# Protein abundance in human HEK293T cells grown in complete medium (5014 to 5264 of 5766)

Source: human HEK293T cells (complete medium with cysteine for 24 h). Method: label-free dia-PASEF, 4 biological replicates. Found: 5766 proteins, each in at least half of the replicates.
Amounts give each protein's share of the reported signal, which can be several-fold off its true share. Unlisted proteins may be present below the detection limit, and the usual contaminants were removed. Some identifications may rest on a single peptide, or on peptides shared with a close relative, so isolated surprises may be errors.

rank,gene,name,abundance (ppm),found in
5014,ALKBH2,DNA oxidative demethylase ALKBH2,6.3,4/4
5015,RC3H2,Roquin-2,6.3,4/4
5016,SKIL,Ski-like protein,6.3,2/4
5017,RLF,Zinc finger protein Rlf,6.3,4/4
5018,SPC25,Kinetochore protein Spc25,6.3,4/4
5019,COMMD4,COMM domain-containing protein 4,6.3,4/4
5020,APH1A,Gamma-secretase subunit APH-1A,6.3,4/4
5021,NUDT4,Diphosphoinositol polyphosphate phosphohydrolase 2,6.3,4/4
5022,MGST3,"Glutathione S-transferase 3, mitochondrial",6.3,4/4
5023,MAP4K4,Mitogen-activated protein kinase kinase kinase kinase 4,6.3,4/4
5024,CENPQ,Centromere protein Q,6.3,4/4
5025,LMAN2L,VIP36-like protein,6.3,4/4
5026,INTS11,Integrator complex subunit 11,6.3,4/4
5027,CUL3,Cullin-3,6.3,4/4
5028,TTC9C,Tetratricopeptide repeat protein 9C,6.3,4/4
5029,KLF5,Krueppel-like factor 5,6.2,4/4
5030,ALDH16A1,Aldehyde dehydrogenase family 16 member A1,6.2,3/4
5031,AUP1,Lipid droplet-regulating VLDL assembly factor AUP1,6.2,3/4
5032,CRAMP1,Protein cramped-like,6.2,4/4
5033,DYNC2H1,Cytoplasmic dynein 2 heavy chain 1,6.2,3/4
5034,SETD1A,Histone-lysine N-methyltransferase SETD1A,6.2,4/4
5035,CGNL1,Cingulin-like protein 1,6.2,4/4
5036,GNB1L,Guanine nucleotide-binding protein subunit beta-like protein 1,6.2,4/4
5037,CRNKL1,Crooked neck-like protein 1,6.2,4/4
5038,WDR25,WD repeat-containing protein 25,6.2,3/4
5039,MEIS2,Homeobox protein Meis2,6.2,2/4
5040,WIPF3,WAS/WASL-interacting protein family member 3,6.2,4/4
5041,RHOG,Rho-related GTP-binding protein RhoG,6.2,4/4
5042,FAM241A,Uncharacterized protein FAM241A,6.1,3/4
5043,TFE3,Transcription factor E3,6.1,4/4
5044,DCAF13,DDB1- and CUL4-associated factor 13,6.1,4/4
5045,GUSB,Beta-glucuronidase,6.1,4/4
5046,ZNRF2,E3 ubiquitin-protein ligase ZNRF2,6.1,4/4
5047,DNAJC13,DnaJ homolog subfamily C member 13,6.1,4/4
5048,UBE2G2,Ubiquitin-conjugating enzyme E2 G2,6.1,4/4
5049,HDAC4,Histone deacetylase 4,6.1,4/4
5050,SLC17A5,Sialin,6.1,4/4
5051,MED12,Mediator of RNA polymerase II transcription subunit 12,6.1,4/4
5052,DCAF6,DDB1- and CUL4-associated factor 6,6.1,4/4
5053,SHPK,Sedoheptulokinase,6.1,3/4
5054,CASK,Peripheral plasma membrane protein CASK,6.1,4/4
5055,BRI3BP,BRI3-binding protein,6.1,4/4
5056,NME3,Nucleoside diphosphate kinase 3,6.1,3/4
5057,DNPEP,Aspartyl aminopeptidase,6,4/4
5058,SGF29,SAGA-associated factor 29,6,4/4
5059,TYSND1,Peroxisomal leader peptide-processing protease,6,4/4
5060,DPCD,Protein DPCD,6,4/4
5061,HASPIN,Serine/threonine-protein kinase haspin,6,4/4
5062,POLRMT,"DNA-directed RNA polymerase, mitochondrial",6,4/4
5063,FAM83G,Protein FAM83G,6,4/4
5064,ZNF408,Zinc finger protein 408,6,3/4
5065,EI24,Etoposide-induced protein 2.4 homolog,6,4/4
5066,RPL7L1,Ribosomal protein uL30-like,6,4/4
5067,SP8,Transcription factor Sp8,6,3/4
5068,DIS3L2,DIS3-like exonuclease 2,6,4/4
5069,CBLB,E3 ubiquitin-protein ligase CBL-B,6,4/4
5070,ME2,"NAD-dependent malic enzyme, mitochondrial",6,4/4
5071,DUS2,tRNA-dihydrouridine(20) synthase [NAD(P)+]-like,6,4/4
5072,GRM1,Metabotropic glutamate receptor 1,6,3/4
5073,SALL3,Sal-like protein 3,6,4/4
5074,MTF2,Metal-response element-binding transcription factor 2,6,4/4
5075,MEX3B,RNA-binding protein MEX3B,6,4/4
5076,CPE,Carboxypeptidase E,6,4/4
5077,DHRS7,Dehydrogenase/reductase SDR family member 7,6,4/4
5078,BAHCC1,BAH and coiled-coil domain-containing protein 1,6,3/4
5079,LAGE3,EKC/KEOPS complex subunit LAGE3,6,4/4
5080,BIRC2,Baculoviral IAP repeat-containing protein 2,5.9,3/4
5081,ATP5PB,"ATP synthase peripheral stalk subunit b, mitochondrial",5.9,3/4
5082,VPS16,Vacuolar protein sorting-associated protein 16 homolog,5.9,4/4
5083,RAB3D,Ras-related protein Rab-3D,5.9,4/4
5084,ARSA,Arylsulfatase A,5.9,4/4
5085,RAB11FIP2,Rab11 family-interacting protein 2,5.9,3/4
5086,GALNT7,N-acetylgalactosaminyltransferase 7,5.9,4/4
5087,ARIH2,E3 ubiquitin-protein ligase ARIH2,5.9,2/4
5088,ATAT1,Alpha-tubulin N-acetyltransferase 1,5.9,4/4
5089,CTPS2,CTP synthase 2,5.9,4/4
5090,TAF1,Transcription initiation factor TFIID subunit 1,5.9,4/4
5091,EXOC4,Exocyst complex component 4,5.9,4/4
5092,TANC1,Protein TANC1,5.9,4/4
5093,RPF2,Ribosome production factor 2 homolog,5.9,4/4
5094,RPF1,Ribosome production factor 1,5.9,4/4
5095,MAFF,Transcription factor MafF,5.9,4/4
5096,STXBP1,Syntaxin-binding protein 1,5.9,4/4
5097,TRIM65,E3 ubiquitin-protein ligase TRIM65,5.8,4/4
5098,OTULIN,Ubiquitin thioesterase otulin,5.8,4/4
5099,MRPL30,Large ribosomal subunit protein uL30m,5.8,4/4
5100,SIPA1L1,Signal-induced proliferation-associated 1-like protein 1,5.8,4/4
5101,TMEM205,Transmembrane protein 205,5.8,4/4
5102,HOMER3,Homer protein homolog 3,5.8,4/4
5103,ERBB4,Receptor tyrosine-protein kinase erbB-4,5.8,2/4
5104,HDHD2,Haloacid dehalogenase-like hydrolase domain-containing protein 2,5.8,4/4
5105,EMB,Embigin,5.8,3/4
5106,KDM4A,Lysine-specific demethylase 4A,5.8,3/4
5107,SLC38A7,Sodium-coupled neutral amino acid transporter 7,5.8,4/4
5108,PANK4,4'-phosphopantetheine phosphatase,5.8,4/4
5109,COMMD1,COMM domain-containing protein 1,5.8,4/4
5110,NIPSNAP2,Protein NipSnap homolog 2,5.8,4/4
5111,PELO,Protein pelota homolog,5.8,4/4
5112,SELENBP1,Methanethiol oxidase,5.8,4/4
5113,GABPB2,GA-binding protein subunit beta-2,5.8,4/4
5114,UBE2L6,Ubiquitin/ISG15-conjugating enzyme E2 L6,5.7,4/4
5115,CAP2,Adenylyl cyclase-associated protein 2,5.7,3/4
5116,PHKG2,"Phosphorylase b kinase gamma catalytic chain, liver/testis isoform",5.7,4/4
5117,MXI1,Max-interacting protein 1,5.7,4/4
5118,ERCC2,General transcription and DNA repair factor IIH helicase subunit XPD,5.7,4/4
5119,IAH1,Isoamyl acetate-hydrolyzing esterase 1 homolog,5.7,4/4
5120,PRRX1,Paired mesoderm homeobox protein 1,5.7,3/4
5121,SETD3,Actin-histidine N-methyltransferase,5.7,4/4
5122,FAH,Fumarylacetoacetase,5.7,4/4
5123,SBNO1,Protein strawberry notch homolog 1,5.7,4/4
5124,TWF1,Twinfilin-1,5.7,4/4
5125,BUD23,18S rRNA (guanine-N(7))-methyltransferase,5.7,3/4
5126,ZNF581,Zinc finger protein 581,5.7,3/4
5127,TBC1D12,TBC1 domain family member 12,5.7,4/4
5128,ADGRL1,Adhesion G protein-coupled receptor L1,5.7,4/4
5129,FHIP2A,FHF complex subunit HOOK interacting protein 2A,5.7,4/4
5130,GPM6A,Neuronal membrane glycoprotein M6-a,5.7,2/4
5131,PUS7L,Pseudouridylate synthase PUS7L,5.7,4/4
5132,IQGAP2,Ras GTPase-activating-like protein IQGAP2,5.7,4/4
5133,OGDH,2-oxoglutarate dehydrogenase complex component E1,5.6,4/4
5134,PMS2P1/PMS2P5/PMS2P2,Putative postmeiotic segregation increased 2-like protein 1,5.6,3/4
5135,TNRC18,Trinucleotide repeat-containing gene 18 protein,5.6,4/4
5136,ZNF608,Zinc finger protein 608,5.6,4/4
5137,AK3,"GTP:AMP phosphotransferase AK3, mitochondrial",5.6,4/4
5138,NCKIPSD,NCK-interacting protein with SH3 domain,5.6,4/4
5139,TMEM50B,Transmembrane protein 50B,5.6,4/4
5140,LXN,Latexin,5.6,4/4
5141,TLN2,Talin-2,5.6,2/4
5142,EIF4E2,Eukaryotic translation initiation factor 4E type 2,5.6,3/4
5143,ANO6,Anoctamin-6,5.5,3/4
5144,ACTR6,Actin-related protein 6,5.5,4/4
5145,CLPTM1L,Lipid scramblase CLPTM1L,5.5,4/4
5146,MRPL22,Large ribosomal subunit protein uL22m,5.5,4/4
5147,ABL1,Tyrosine-protein kinase ABL1,5.5,4/4
5148,INPP1,Inositol polyphosphate 1-phosphatase,5.5,4/4
5149,CEP112,Centrosomal protein of 112 kDa,5.5,4/4
5150,DMAP1,DNA methyltransferase 1-associated protein 1,5.5,3/4
5151,PTPN23,Tyrosine-protein phosphatase non-receptor type 23,5.5,4/4
5152,FBXO2,F-box only protein 2,5.5,4/4
5153,ZMAT5,Zinc finger matrin-type protein 5,5.5,4/4
5154,MTFR2,Mitochondrial fission regulator 2,5.5,3/4
5155,CDKAL1,Threonylcarbamoyladenosine tRNA methylthiotransferase,5.5,4/4
5156,HPF1,Histone PARylation factor 1,5.5,4/4
5157,POLGARF,POLG alternative reading frame,5.5,4/4
5158,XBP1,X-box-binding protein 1,5.5,4/4
5159,CRYZ,Quinone oxidoreductase,5.5,4/4
5160,GNB4,Guanine nucleotide-binding protein subunit beta-4,5.4,4/4
5161,KAT2A,Histone acetyltransferase KAT2A,5.4,4/4
5162,ABCD3,ATP-binding cassette sub-family D member 3,5.4,4/4
5163,PMS2CL,Protein PMS2CL,5.4,3/4
5164,MTMR6,"Phosphatidylinositol-3,5-bisphosphate 3-phosphatase MTMR6",5.4,3/4
5165,MYLK,"Myosin light chain kinase, smooth muscle",5.4,2/4
5166,MT-ATP6,ATP synthase F(0) complex subunit a,5.4,3/4
5167,MAFB,Transcription factor MafB,5.4,4/4
5168,R3HCC1,R3H and coiled-coil domain-containing protein 1,5.3,4/4
5169,DHRS4,Dehydrogenase/reductase SDR family member 4,5.3,4/4
5170,NRCAM,Neuronal cell adhesion molecule,5.3,4/4
5171,POMGNT2,"Protein O-linked-mannose beta-1,4-N-acetylglucosaminyltransferase 2",5.3,4/4
5172,ERRFI1,ERBB receptor feedback inhibitor 1,5.3,3/4
5173,METTL26,Methyltransferase-like 26,5.3,4/4
5174,NEMP1,Nuclear envelope integral membrane protein 1,5.3,4/4
5175,MYO9B,Unconventional myosin-IXb,5.3,4/4
5176,IRAK1,Interleukin-1 receptor-associated kinase 1,5.3,4/4
5177,ATRN,Attractin,5.3,4/4
5178,MTIF3,"Translation initiation factor IF-3, mitochondrial",5.3,4/4
5179,PTS,6-pyruvoyl tetrahydrobiopterin synthase,5.3,4/4
5180,MRPS14,Small ribosomal subunit protein uS14m,5.3,4/4
5181,TCAF1,TRPM8 channel-associated factor 1,5.3,4/4
5182,CCSAP,"Centriole, cilia and spindle-associated protein",5.3,3/4
5183,TP53I11,Tumor protein p53-inducible protein 11,5.3,3/4
5184,SENP7,Sentrin-specific protease 7,5.3,4/4
5185,AGAP3,"Arf-GAP with GTPase, ANK repeat and PH domain-containing protein 3",5.3,4/4
5186,SPR,Sepiapterin reductase,5.3,4/4
5187,ERAL1,"GTPase Era, mitochondrial",5.2,4/4
5188,FAM83H,Protein FAM83H,5.2,4/4
5189,ZNF239,Zinc finger protein 239,5.2,3/4
5190,TTC13,Tetratricopeptide repeat protein 13,5.2,3/4
5191,KIF21A,Kinesin-like protein KIF21A,5.2,3/4
5192,USP48,Ubiquitin carboxyl-terminal hydrolase 48,5.2,3/4
5193,ACTR5,Actin-related protein 5,5.2,4/4
5194,UTP4,U3 small nucleolar RNA-associated protein 4 homolog,5.2,4/4
5195,CCDC66,Coiled-coil domain-containing protein 66,5.2,4/4
5196,HOXB13,Homeobox protein Hox-B13,5.2,2/4
5197,HYCC2,Hyccin 2,5.2,4/4
5198,ZNF114,Zinc finger protein 114,5.1,2/4
5199,PLSCR1,Phospholipid scramblase 1,5.1,4/4
5200,HYLS1,Centriolar and ciliogenesis-associated protein HYLS1,5.1,4/4
5201,NUDT16,U8 snoRNA-decapping enzyme,5.1,4/4
5202,ZBED3,Zinc finger BED domain-containing protein 3,5.1,4/4
5203,ZC3HAV1L,Zinc finger CCCH-type antiviral protein 1-like,5.1,4/4
5204,TASP1,Threonine aspartase 1,5.1,4/4
5205,BICD1,Protein bicaudal D homolog 1,5.1,4/4
5206,MED23,Mediator of RNA polymerase II transcription subunit 23,5.1,4/4
5207,PRNP,Major prion protein,5.1,2/4
5208,MEF2D,Myocyte-specific enhancer factor 2D,5.1,4/4
5209,NICOL1,NELL2-interacting cell ontogeny regulator 1,5.1,4/4
5210,SENP1,Sentrin-specific protease 1,5.1,4/4
5211,MAF1,Repressor of RNA polymerase III transcription MAF1 homolog,5.1,3/4
5212,ACY1,Aminoacylase-1,5.1,4/4
5213,SYNM,Synemin,5,4/4
5214,BDH2,Dehydrogenase/reductase SDR family member 6,5,4/4
5215,COLEC12,Collectin-12,5,3/4
5216,EAF2,ELL-associated factor 2,5,4/4
5217,FHL2,Four and a half LIM domains protein 2,5,4/4
5218,GLRX2,"Glutaredoxin-2, mitochondrial",5,4/4
5219,GLTP,Glycolipid transfer protein,5,3/4
5220,FN3KRP,Ketosamine-3-kinase,5,3/4
5221,TNFRSF10D,Tumor necrosis factor receptor superfamily member 10D,5,4/4
5222,PROSER3,Proline and serine-rich protein 3,5,4/4
5223,KITLG,Kit ligand,5,4/4
5224,PRUNE1,Exopolyphosphatase PRUNE1,4.9,4/4
5225,RGS12,Regulator of G-protein signaling 12,4.9,4/4
5226,ASH1L,Histone-lysine N-methyltransferase ASH1L,4.9,4/4
5227,FZD2/FZD7,Frizzled-2,4.9,4/4
5228,TRIM11,E3 ubiquitin-protein ligase TRIM11,4.9,4/4
5229,E2F8,Transcription factor E2F8,4.9,3/4
5230,LCORL,Ligand-dependent nuclear receptor corepressor-like protein,4.9,4/4
5231,SGO1,Shugoshin 1,4.9,4/4
5232,TMEM167A,Protein kish-A,4.9,3/4
5233,AAAS,Aladin,4.8,4/4
5234,CDO1,Cysteine dioxygenase type 1,4.8,4/4
5235,HIC2,Hypermethylated in cancer 2 protein,4.8,3/4
5236,PTGES2,Prostaglandin E synthase 2,4.8,4/4
5237,TMUB2,Transmembrane and ubiquitin-like domain-containing protein 2,4.8,4/4
5238,TRPS1,Zinc finger transcription factor Trps1,4.8,4/4
5239,UBALD2,UBA-like domain-containing protein 2,4.8,4/4
5240,LIN7A,Protein lin-7 homolog A,4.8,2/4
5241,SGSH,N-sulphoglucosamine sulphohydrolase,4.8,4/4
5242,PIP4K2C,Phosphatidylinositol 5-phosphate 4-kinase type-2 gamma,4.8,3/4
5243,EBP,"3-beta-hydroxysteroid-Delta(8),Delta(7)-isomerase",4.8,4/4
5244,NR3C2,Mineralocorticoid receptor,4.8,4/4
5245,FAR1,Fatty acyl-CoA reductase 1,4.8,2/4
5246,HEATR6,HEAT repeat-containing protein 6,4.7,4/4
5247,ZFP41,Zinc finger protein 41 homolog,4.7,4/4
5248,DCK,Deoxycytidine kinase,4.7,3/4
5249,EFL1,Elongation factor-like GTPase 1,4.7,4/4
5250,CCDC88C,Protein Daple,4.7,4/4
5251,EPHA2,Ephrin type-A receptor 2,4.7,3/4
5252,TRAK1,Trafficking kinesin-binding protein 1,4.7,4/4
5253,WDR41,WD repeat-containing protein 41,4.7,4/4
5254,CHD9,Chromodomain-helicase-DNA-binding protein 9,4.7,4/4
5255,DICER1,Endoribonuclease Dicer,4.7,4/4
5256,RBM48,RNA-binding protein 48,4.7,4/4
5257,DTD1,D-aminoacyl-tRNA deacylase 1,4.7,4/4
5258,LPCAT2,Lysophosphatidylcholine acyltransferase 2,4.7,2/4
5259,L2HGDH,"L-2-hydroxyglutarate dehydrogenase, mitochondrial",4.6,4/4
5260,FBLIM1,Filamin-binding LIM protein 1,4.6,3/4
5261,ALDH6A1,"Methylmalonate-semialdehyde/malonate-semialdehyde dehydrogenase [acylating], mitochondrial",4.6,3/4
5262,CAB39L,Calcium-binding protein 39-like,4.6,2/4
5263,KIAA0586,Protein TALPID3,4.6,4/4
5264,IRF2,Interferon regulatory factor 2,4.6,4/4